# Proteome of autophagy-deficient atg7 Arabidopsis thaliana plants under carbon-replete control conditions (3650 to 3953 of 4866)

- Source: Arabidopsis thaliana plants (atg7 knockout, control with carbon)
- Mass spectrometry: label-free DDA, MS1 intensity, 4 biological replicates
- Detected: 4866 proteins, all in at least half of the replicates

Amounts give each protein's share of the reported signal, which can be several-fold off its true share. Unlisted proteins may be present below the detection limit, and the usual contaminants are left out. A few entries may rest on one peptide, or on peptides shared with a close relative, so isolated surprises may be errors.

rank,symbol,description,abundance (ppm),seen in
3650,CpNIFS3,"Probable L-cysteine desulfhydrase, chloroplastic",3.3,4/4
3651,COG7,Conserved oligomeric Golgi complex subunit 7,3.3,4/4
3652,At1g72230,(thale cress) hypothetical protein,3.3,4/4
3653,ADT5,"Arogenate dehydratase 5, chloroplastic",3.3,4/4
3654,CESA1,Cellulose synthase A catalytic subunit 1 [UDP-forming],3.3,4/4
3655,ECR,Very-long-chain enoyl-CoA reductase,3.3,4/4
3656,PPD2,"PsbP domain-containing protein 2, chloroplastic",3.3,4/4
3657,At1g30880,Uncharacterized protein,3.3,4/4
3658,JMJ21,Lysine-specific demethylase JMJ21,3.3,3/4
3659,AKRP,"Ankyrin repeat domain-containing protein, chloroplastic",3.3,4/4
3660,At3g45310,Thiol protease aleurain-like,3.3,4/4
3661,DHS,Deoxyhypusine synthase,3.3,4/4
3662,At4g12240,Zinc finger (C2H2 type) family protein,3.3,4/4
3663,At4g15930,Dynein light chain,3.3,4/4
3664,PUX11,Plant UBX domain-containing protein 11,3.3,4/4
3665,4CL2,4-coumarate--CoA ligase 2,3.2,4/4
3666,B'ALPHA,Serine/threonine protein phosphatase 2A 57 kDa regulatory subunit B' alpha isoform,3.2,4/4
3667,ATL35,Putative RING-H2 finger protein ATL35,3.2,4/4
3668,VPS24-1,Vacuolar protein sorting-associated protein 24 homolog 1,3.2,4/4
3669,CESA3,Cellulose synthase A catalytic subunit 3 [UDP-forming],3.2,4/4
3670,At5g04520,3-oxoacyl-[acyl-carrier-protein] synthase-like protein,3.2,4/4
3671,At3g06950,tRNA pseudouridine synthase,3.2,4/4
3672,CPP1,"Protein CHAPERONE-LIKE PROTEIN OF POR1, chloroplastic",3.2,4/4
3673,At5g09450,"Pentatricopeptide repeat-containing protein At5g09450, mitochondrial",3.2,4/4
3674,At3g07570,Cytochrome b561 and DOMON domain-containing protein At3g07570,3.2,4/4
3675,LIGB,Extradiol ring-cleavage dioxygenase,3.2,4/4
3676,UBP2,Ubiquitin carboxyl-terminal hydrolase 2,3.2,4/4
3677,DUF2,DUF724 domain-containing protein 2,3.2,4/4
3678,ACD11,Accelerated cell death 11,3.2,4/4
3679,MED26C,Probable mediator of RNA polymerase II transcription subunit 26c,3.2,4/4
3680,At2g28430,At2g28430/T1B3.5,3.2,4/4
3681,UKL1,"Uridine/cytidine kinase UKL1, chloroplastic",3.2,4/4
3682,PVA22,Vesicle-associated protein 2-2,3.2,4/4
3683,At4g08320,tetratricopeptide repeat 8,3.2,4/4
3684,At4g26650,HnRNP-like protein,3.2,4/4
3685,TON2,Probable serine/threonine-protein phosphatase 2A regulatory subunit B'' subunit TON2,3.2,4/4
3686,VAR3,"Zinc finger protein VAR3, chloroplastic",3.2,4/4
3687,At3g19950,E3 ubiquitin-protein ligase RING1-like,3.2,4/4
3688,APX2,"L-ascorbate peroxidase 2, cytosolic",3.2,4/4
3689,DGK2,Diacylglycerol kinase 2,3.2,4/4
3690,At5g02890,HXXXD-type acyl-transferase family protein,3.2,4/4
3691,AT3G11070.1,,3.2,4/4
3692,AT1G25260.1,"REDUCED POLLEN NUMBER 1, REDUCED POLLEN NUMBER",3.1,4/4
3693,GSTF4,Glutathione S-transferase F4,3.1,4/4
3694,At1g23180,ARM repeat superfamily protein,3.1,4/4
3695,AT1G70490.2,,3.1,4/4
3696,TOL6,TOM1-like protein 6,3.1,4/4
3697,AT5G25780.1,"eukaryotic translation initiation factor 3B-2, EUKARYOTIC TRANSLATION INITIATION FACTOR 3B",3.1,4/4
3698,At1g47840,Hexokinase-like 1 protein,3.1,4/4
3699,At5g65490,Protein ecdysoneless homolog,3.1,4/4
3700,TIC62,"Protein TIC 62, chloroplastic",3.1,4/4
3701,NUDT15,"Nudix hydrolase 15, mitochondrial",3.1,4/4
3702,At4g31460,Large ribosomal subunit protein bL28m,3.1,4/4
3703,At4g22490,RCc3-like protein,3.1,4/4
3704,FTB,Protein farnesyltransferase subunit beta,3.1,4/4
3705,SRF6,Protein STRUBBELIG-RECEPTOR FAMILY 6,3.1,4/4
3706,AGM2,Arabinogalactan O-methyltransferase 2,3.1,3/4
3707,IQD28,Protein IQ-DOMAIN 28,3.1,4/4
3708,At5g53070,Large ribosomal subunit protein bL9c,3.1,4/4
3709,RPL24C,Probable ribosome biogenesis protein RLP24,3.1,4/4
3710,AAPT1,Choline/ethanolaminephosphotransferase 1,3.1,4/4
3711,ALKBH10B,RNA demethylase ALKBH10B,3.1,4/4
3712,RH48,Probable DEAD-box ATP-dependent RNA helicase 48,3,4/4
3713,ASG2,Protein ALTERED SEED GERMINATION 2,3,4/4
3714,IJ,"Protein Iojap, chloroplastic",3,4/4
3715,At4g39150,AT4g39150/T22F8_50,3,4/4
3716,PDIL5-1,Protein disulfide-isomerase 5-1,3,4/4
3717,At1g03250,R3H domain protein,3,4/4
3718,PETJ,"Cytochrome c6, chloroplastic",3,4/4
3719,UGT71D2,UDP-glycosyltransferase 71D2,3,4/4
3720,SFR2,"Galactolipid galactosyltransferase SFR2, chloroplastic",3,4/4
3721,At2g26340,Expressed protein,3,4/4
3722,At4g36750,Probable NAD(P)H dehydrogenase (quinone) FQR1-like 2,3,4/4
3723,UXS6,UDP-glucuronic acid decarboxylase 6,3,4/4
3724,ILL2,IAA-amino acid hydrolase ILR1-like 2,3,4/4
3725,MRF2,MA3 DOMAIN-CONTAINING TRANSLATION REGULATORY FACTOR 2,3,4/4
3726,PIP5K9,Phosphatidylinositol 4-phosphate 5-kinase 9,3,4/4
3727,KDSB,"3-deoxy-manno-octulosonate cytidylyltransferase, mitochondrial",3,4/4
3728,RNR1,"Ribonuclease II, chloroplastic/mitochondrial",3,4/4
3729,MSI3,WD-40 repeat-containing protein MSI3,3,4/4
3730,At2g03780,At2g03780,3,4/4
3731,PPA5,Soluble inorganic pyrophosphatase 5,3,4/4
3732,HSFA1A,Heat stress transcription factor A-1a,3,3/4
3733,NFD3,Small ribosomal subunit protein uS11m,3,4/4
3734,SCL5,Scarecrow-like protein 5,3,4/4
3735,URE,Urease,3,4/4
3736,At4g32940,Vacuolar-processing enzyme gamma-isozyme,3,4/4
3737,NUP50B,Nuclear pore complex protein NUP50B,3,4/4
3738,CYP97A3,"Protein LUTEIN DEFICIENT 5, chloroplastic",2.9,4/4
3739,At1g62600,Flavin-containing monooxygenase FMO GS-OX-like 4,2.9,4/4
3740,CYP89A9,Cytochrome P450 89A9,2.9,4/4
3741,AT5G02710.3,,2.9,4/4
3742,At2g25620,Probable protein phosphatase 2C 22,2.9,4/4
3743,NFD2,Protein NUCLEAR FUSION DEFECTIVE 2,2.9,4/4
3744,At3g60510,"3-hydroxyisobutyryl-CoA hydrolase-like protein 1, mitochondrial",2.9,4/4
3745,HCS1,"Biotin--protein ligase 1, chloroplastic",2.9,4/4
3746,At3g12760,Defective in cullin neddylation protein,2.9,4/4
3747,PGR5,"Protein PROTON GRADIENT REGULATION 5, chloroplastic",2.9,4/4
3748,COG6,Conserved oligomeric Golgi complex subunit 6,2.9,4/4
3749,PP2A2,Serine/threonine-protein phosphatase PP2A-2 catalytic subunit,2.9,4/4
3750,NADP-ME1,NADP-dependent malic enzyme 1,2.9,4/4
3751,ALF4,Aberrant root formation protein 4,2.9,4/4
3752,GET3D,"ATPase GET3D, chloroplastic",2.9,4/4
3753,WDR55,WD repeat-containing protein 55,2.9,4/4
3754,CAF1-6,Probable CCR4-associated factor 1 homolog 6,2.9,4/4
3755,PAE7,Pectin acetylesterase 7,2.9,4/4
3756,SGPP,Haloacid dehalogenase-like hydrolase domain-containing protein Sgpp,2.8,4/4
3757,NOB1,RNA-binding NOB1-like protein,2.8,4/4
3758,At5g44600,S-adenosyl-L-methionine-dependent methyltransferases superfamily protein,2.8,4/4
3759,EPSIN2,Clathrin interactor EPSIN 2,2.8,4/4
3760,At4g34150,At4g34150,2.8,4/4
3761,At3g30841,Metalloenzyme domain-containing protein,2.8,4/4
3762,RABA2D,Ras-related protein RABA2d,2.8,4/4
3763,At3g04820,Pseudouridine synthase family protein,2.8,4/4
3764,SYP121,Syntaxin-121,2.8,4/4
3765,ARL2,ADP-ribosylation factor-like protein 2,2.8,3/4
3766,LPAT2,1-acyl-sn-glycerol-3-phosphate acyltransferase 2,2.8,4/4
3767,VTI11,Vesicle transport v-SNARE 11,2.8,4/4
3768,At5g65840,Thioredoxin superfamily protein,2.8,3/4
3769,At2g01190,PIGMENT DEFECTIVE 331,2.8,4/4
3770,COG1,Conserved oligomeric Golgi complex subunit 1,2.8,4/4
3771,TPS02,"Putative inactive (E)-beta-ocimene synthase, chloroplastic",2.8,4/4
3772,AT5G64420.1,,2.8,4/4
3773,At3g52155,"Uncharacterized protein At3g52155, chloroplastic",2.8,4/4
3774,MNS3,"Mannosyl-oligosaccharide 1,2-alpha-mannosidase MNS3",2.8,4/4
3775,AGO10,Protein argonaute 10,2.8,4/4
3776,At1g65220,W2 domain-containing protein,2.8,4/4
3777,At5g61820,Stress up-regulated Nod 19 protein,2.8,4/4
3778,At1g71500,"PhotoSystem B protein 33, Light-harvesting-like 8",2.8,4/4
3779,ABCI20,ABC transporter I family member 20,2.7,4/4
3780,F6'H1,Feruloyl CoA ortho-hydroxylase 1,2.7,4/4
3781,SDR2b,Short-chain dehydrogenase/reductase 2b,2.7,2/4
3782,NSP4,Thiohydroximate-O-sulfate sulfur/sulfate-lyase (nitrile-forming) NSP4,2.7,4/4
3783,At2g27730,"Uncharacterized protein At2g27730, mitochondrial",2.7,4/4
3784,RFC4,Replication factor C subunit 4,2.7,4/4
3785,PIP2-3,Aquaporin PIP2-3,2.7,3/4
3786,At4g37660,AT4g37660/F19F18_150,2.7,4/4
3787,At1g04970,Putative BPI/LBP family protein At1g04970,2.7,4/4
3788,SBT1.8,Subtilisin-like protease SBT1.8,2.7,4/4
3789,TIC22L,"Protein TIC 22-like, chloroplastic",2.7,4/4
3790,At1g04340,(thale cress) hypothetical protein,2.7,4/4
3791,At1g35780,N-lysine methyltransferase,2.7,4/4
3792,At5g59140,Elongin-C,2.7,4/4
3793,TPS11,"Probable alpha,alpha-trehalose-phosphate synthase [UDP-forming] 11",2.7,3/4
3794,PIP2-4,Probable aquaporin PIP2-4,2.7,4/4
3795,LIL3.1,"Light-harvesting complex-like protein 3 isotype 1, chloroplastic",2.7,4/4
3796,RH26,DEAD-box ATP-dependent RNA helicase 26,2.7,4/4
3797,At3g16760,At3g16760,2.7,4/4
3798,RD19C,Probable cysteine protease RD19C,2.7,4/4
3799,AT2G17930.1,,2.7,4/4
3800,AT5G54870.1,,2.7,4/4
3801,At4g38790,ER lumen protein retaining receptor family protein,2.7,4/4
3802,At5g35970,AT5G35970 protein,2.7,4/4
3803,COG8,Conserved oligomeric Golgi complex subunit 8,2.7,4/4
3804,At2g46780,RRM domain-containing protein,2.6,4/4
3805,CAX1,Vacuolar cation/proton exchanger 1,2.6,4/4
3806,At4g12600,Ribosomal protein L7Ae/L30e/S12e/Gadd45 family protein,2.6,4/4
3807,AT5G46020.1,"MUtant, Snc1-Enhancing, 7",2.6,4/4
3808,At5g10780,ER membrane protein complex subunit 4,2.6,4/4
3809,FLN2,"Fructokinase-like 2, chloroplastic",2.6,4/4
3810,SPS2,Probable sucrose-phosphate synthase 2,2.6,4/4
3811,DHFS,Dihydrofolate synthetase,2.6,4/4
3812,CB5-A,Cytochrome b5 isoform A,2.6,4/4
3813,CHL,Chloroplastic lipocalin,2.6,4/4
3814,UGT86A2,UDP-glycosyltransferase 86A2,2.6,4/4
3815,CPSF100,Cleavage and polyadenylation specificity factor subunit 2,2.6,4/4
3816,At3g15260,Probable protein phosphatase 2C 39,2.6,4/4
3817,TRI,Tropinone reductase homolog At2g29330,2.6,4/4
3818,BGLU8,Beta-glucosidase 8,2.6,3/4
3819,NCL,Sodium/calcium exchanger NCL,2.6,4/4
3820,At5g62290,Chloride conductance regulatory protein ICln,2.6,4/4
3821,At1g30700,Berberine bridge enzyme-like 8,2.6,4/4
3822,At4g12340,AT4g12340/T4C9_180,2.6,4/4
3823,At1g27170,Disease resistance protein,2.5,4/4
3824,CLC-A,Chloride channel protein CLC-a,2.5,4/4
3825,APF2,Aspartyl protease family protein 2,2.5,4/4
3826,At4g10300,(S)-ureidoglycine aminohydrolase cupin domain-containing protein,2.5,4/4
3827,At5g58410,E3 ubiquitin-protein ligase listerin,2.5,4/4
3828,UGT79B8,UDP-glycosyltransferase 79B8,2.5,4/4
3829,At3g62580,Late embryogenesis abundant protein (LEA) family protein,2.5,4/4
3830,At3g50270,HXXXD-type acyl-transferase family protein,2.5,4/4
3831,CYP18-2,Peptidyl-prolyl cis-trans isomerase CYP18-2,2.5,4/4
3832,CXXS1,Thioredoxin-like protein CXXS1,2.5,4/4
3833,NUDT25,Nudix hydrolase 25,2.5,4/4
3834,CAMTA3,Calmodulin-binding transcription activator 3,2.5,4/4
3835,At5g14720,"MITOGEN-ACTIVATED PROTEIN KINASE KINASE KINASE KINASE4, TARGET OF TEMPERATURE3",2.5,4/4
3836,At1g54780,"UPF0603 protein At1g54780, chloroplastic",2.5,4/4
3837,RRP41L,Exosome complex component RRP41-like,2.5,4/4
3838,PNG1,Peptide-N(4)-(N-acetyl-beta-glucosaminyl)asparagine amidase,2.5,4/4
3839,At1g64880,S5 DRBM domain-containing protein,2.5,4/4
3840,GPX5,Probable glutathione peroxidase 5,2.5,4/4
3841,AT2G34430.1,"light-harvesting chlorophyll-protein complex II subunit B1, LIGHT-HARVESTING CHLOROPHYLL-PROTEIN COMPLEX II SUBUNIT B1",2.5,4/4
3842,AT4G12320.1,"cytochrome P450, family 706, subfamily A, polypeptide 6",2.5,4/4
3843,At5g18420,CCR4-NOT transcription complex subunit 11,2.5,4/4
3844,At2g03640,Nuclear transport factor 2 (NTF2) family protein with RNA binding (RRM-RBD-RNP motifs) domain,2.5,4/4
3845,At3g28700,Protein arginine methyltransferase NDUFAF7,2.5,4/4
3846,KIC,Calcium-binding protein KIC,2.5,4/4
3847,FLR1,Leucine-rich repeat protein FLOR 1,2.5,2/4
3848,At3g17780,Endoplasmic reticulum transmembrane protein,2.5,4/4
3849,ECA4,"Calcium-transporting ATPase 4, endoplasmic reticulum-type",2.5,4/4
3850,RABF2A,Ras-related protein RABF2a,2.4,3/4
3851,CYP40,Peptidyl-prolyl cis-trans isomerase CYP40,2.4,4/4
3852,TPR2,Topless-related protein 2,2.4,4/4
3853,At1g74320,Probable choline kinase 2,2.4,4/4
3854,DCAF1,DDB1- and CUL4-associated factor homolog 1,2.4,4/4
3855,CPK21,Calcium-dependent protein kinase 21,2.4,4/4
3856,GRIP,Protein GRIP,2.4,4/4
3857,CPFTSY,"Cell division protein FtsY homolog, chloroplastic",2.4,4/4
3858,AT5G65530.1,Arabidopsis receptor-like cytoplasmic kinase AtRLCK VI_A3,2.4,4/4
3859,At3g46630,Uncharacterized protein,2.4,4/4
3860,DBR1,Lariat debranching enzyme,2.4,4/4
3861,At5g09890,nuclear Dbf2-related 8,2.4,4/4
3862,At2g18510,EMBRYO DEFECTIVE 2444,2.4,4/4
3863,At5g45020,AT5g45020/K21C13_21,2.4,4/4
3864,OSM34,Osmotin-like protein OSM34,2.4,4/4
3865,CBSCBSPB1,CBS domain-containing protein CBSCBSPB1,2.4,4/4
3866,At3g21360,Clavaminate synthase-like protein At3g21360,2.4,4/4
3867,At1g06760,Histone H1.1,2.4,4/4
3868,At2g30170,Probable protein phosphatase 2C 26,2.4,4/4
3869,CEN,Protein CENTRORADIALIS-like,2.4,4/4
3870,ABCC14,ABC transporter C family member 14,2.4,4/4
3871,At1g56220,Dormancy-associated protein homolog 3,2.4,4/4
3872,CYS3,Cysteine proteinase inhibitor 3,2.4,4/4
3873,SK2,"Shikimate kinase 2, chloroplastic",2.4,4/4
3874,SPS4,Sucrose-phosphate synthase 4,2.4,4/4
3875,EXO70B1,Exocyst complex component EXO70B1,2.4,4/4
3876,NOP5-2,Probable nucleolar protein 5-2,2.4,4/4
3877,At1g10310,NADPH-dependent pterin aldehyde reductase,2.4,4/4
3878,VSR3,Vacuolar-sorting receptor 3,2.3,4/4
3879,At5g07870,HXXXD-type acyl-transferase family protein,2.3,4/4
3880,FKBP16-4,"Peptidyl-prolyl cis-trans isomerase FKBP16-4, chloroplastic",2.3,4/4
3881,BBR,E3 ubiquitin ligase BIG BROTHER-related,2.3,4/4
3882,FDH,3-ketoacyl-CoA synthase 10,2.3,4/4
3883,UBP10,Ubiquitin carboxyl-terminal hydrolase 10,2.3,4/4
3884,PHT1-1,Inorganic phosphate transporter 1-1,2.3,3/4
3885,RPL10B,Large ribosomal subunit protein uL16y,2.3,4/4
3886,ADT1,"Arogenate dehydratase/prephenate dehydratase 1, chloroplastic",2.3,4/4
3887,PUR3,"Phosphoribosylglycinamide formyltransferase, chloroplastic",2.3,4/4
3888,ACX2,"Acyl-coenzyme A oxidase 2, peroxisomal",2.3,4/4
3889,At1g18720,At1g18720/F6A14_17,2.3,4/4
3890,POSF21,Probable transcription factor PosF21,2.3,4/4
3891,At3g26770,Alcohol dehydrogenase-like protein,2.3,4/4
3892,XTH9,Xyloglucan endotransglucosylase/hydrolase protein 9,2.3,4/4
3893,At5g20550,(thale cress) hypothetical protein,2.3,4/4
3894,MEE40,"Pentatricopeptide repeat-containing protein At3g53700, chloroplastic",2.3,4/4
3895,At5g26880,AGAMOUS-like 26,2.3,4/4
3896,At1g64255,MuDR family transposase,2.3,4/4
3897,IRE3,Probable serine/threonine protein kinase IRE3,2.3,4/4
3898,At1g20760,Arabidopsis thaliana EH domain containing protein 1,2.3,4/4
3899,RBG6,Small ribosomal subunit protein mS86,2.3,4/4
3900,At5g66550,Maf-like protein,2.3,4/4
3901,CCB1,"Protein COFACTOR ASSEMBLY OF COMPLEX C SUBUNIT B CCB1, chloroplastic",2.3,4/4
3902,At5g45920,GDSL esterase/lipase At5g45920,2.3,4/4
3903,STR15,"Rhodanese-like domain-containing protein 15, chloroplastic",2.3,4/4
3904,MSRB7,Peptide methionine sulfoxide reductase B7,2.2,4/4
3905,HMT3,Homocysteine S-methyltransferase 3,2.2,4/4
3906,At3g49320,Metal-dependent protein hydrolase,2.2,4/4
3907,PRN2,Pirin-like protein 2,2.2,4/4
3908,FAX1,"Protein FATTY ACID EXPORT 1, chloroplastic",2.2,4/4
3909,TPR4,Topless-related protein 4,2.2,4/4
3910,At3g03920,Putative H/ACA ribonucleoprotein complex subunit 1-like protein 1,2.2,4/4
3911,At5g67080,mitogen-activated protein kinase kinase kinase 19,2.2,4/4
3912,ELP5,Elongator complex protein 5,2.2,3/4
3913,RPI2,Probable ribose-5-phosphate isomerase 2,2.2,4/4
3914,RPOT1,"DNA-directed RNA polymerase 1, mitochondrial",2.2,4/4
3915,FAD7,"sn-2 acyl-lipid omega-3 desaturase (ferredoxin), chloroplastic",2.2,4/4
3916,At3g49725,"GTP-binding protein At3g49725, chloroplastic",2.2,4/4
3917,TPR1,Topless-related protein 1,2.2,4/4
3918,RLP19,Receptor-like protein 19,2.2,4/4
3919,At2g16460,Uncharacterized protein,2.2,4/4
3920,PLP3B,Thioredoxin domain-containing protein PLP3B,2.2,4/4
3921,PERK1,Proline-rich receptor-like protein kinase PERK1,2.2,4/4
3922,CAR8,Protein C2-DOMAIN ABA-RELATED 8,2.2,4/4
3923,psbL,Photosystem II reaction center protein L,2.2,4/4
3924,MOB1A,MOB kinase activator-like 1A,2.2,4/4
3925,WPP1,WPP domain-containing protein 1,2.2,4/4
3926,JOX2,Jasmonate-induced oxygenase 2,2.2,4/4
3927,GSTU18,Glutathione S-transferase U18,2.2,4/4
3928,TRS130,Trafficking protein particle complex II-specific subunit 130 homolog,2.2,4/4
3929,MPK9,Mitogen-activated protein kinase 9,2.2,4/4
3930,EMB506,"Ankyrin repeat domain-containing protein EMB506, chloroplastic",2.2,4/4
3931,P4H4,Probable prolyl 4-hydroxylase 4,2.2,4/4
3932,TINY,Ethylene-responsive transcription factor TINY,2.2,4/4
3933,At3g26760,Alcohol dehydrogenase-like protein,2.1,4/4
3934,TGD1,"Protein TRIGALACTOSYLDIACYLGLYCEROL 1, chloroplastic",2.1,4/4
3935,At2g45060,Alanine-tRNA ligase,2.1,4/4
3936,FLA11,Fasciclin-like arabinogalactan protein 11,2.1,4/4
3937,RMD5,Protein RMD5 homolog,2.1,4/4
3938,At1g16650,S-adenosyl-L-methionine-dependent methyltransferases superfamily protein,2.1,4/4
3939,At1g71790,F-actin-capping protein subunit beta,2.1,4/4
3940,At1g07480,Uncharacterized protein,2.1,3/4
3941,MCM2,DNA replication licensing factor MCM2,2.1,4/4
3942,At1g52600,Signal peptidase complex catalytic subunit SEC11,2.1,4/4
3943,PLGG1,"Plastidal glycolate/glycerate translocator 1, chloroplastic",2.1,4/4
3944,At2g23090,Uncharacterized protein At2g23090,2.1,4/4
3945,PEP,RNA-binding KH domain-containing protein PEPPER,2.1,4/4
3946,At4g07820,(thale cress) hypothetical protein,2.1,4/4
3947,SOT8,Cytosolic sulfotransferase 8,2.1,4/4
3948,At1g03210,Uncharacterized protein,2.1,4/4
3949,DWF5,7-dehydrocholesterol reductase,2.1,4/4
3950,SCAMP4,Secretory carrier-associated membrane protein 4,2.1,4/4
3951,At5g28830,Calcium-binding EF hand family protein,2.1,3/4
3952,At5g49390,Similarity to unknown protein,2.1,4/4
3953,CRK29,Cysteine-rich receptor-like protein kinase 29,2.1,4/4